Large ribosomal subunit protein bL12 (rplL), Klebsiella pneumoniae

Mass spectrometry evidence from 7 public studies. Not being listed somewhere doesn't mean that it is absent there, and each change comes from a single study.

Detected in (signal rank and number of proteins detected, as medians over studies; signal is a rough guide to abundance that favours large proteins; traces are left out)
- cultured cells | rank 46 of 1500 (6 studies, 25 to 63)
- macrophages (Mus musculus with Klebsiella pneumoniae) | rank 3500 of 6400 (1 study)
- macrophages (Mus musculus with Cryptococcus neoformans with Klebsiella pneumoniae) | rank 3400 of 5800 (1 study)